FBgn 33734 – LD23856p in Drosophila melanogaster

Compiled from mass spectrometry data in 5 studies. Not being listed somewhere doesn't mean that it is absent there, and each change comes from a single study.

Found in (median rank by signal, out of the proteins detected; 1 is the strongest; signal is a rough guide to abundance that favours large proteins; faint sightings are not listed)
- head | #2400 of 5100 (2 studies, 1900 to 3000)
- larva | #2600 of 5000 (1 study)
- prepupa | #4200 of 6900 (1 study)

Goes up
- whole third instar Drosophila melanogaster larvae | POLγ exonuclease-deficient mtDNA mutator vs tamas wild-type control | 1.7× (n=4)

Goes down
- indirect flight muscles of adult Drosophila melanogaster | salm knockdown vs wild type | 3.8× (n=2)

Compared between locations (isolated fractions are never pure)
- Drosophila melanogaster | jump muscle vs flight muscle | 11× lower (n=2)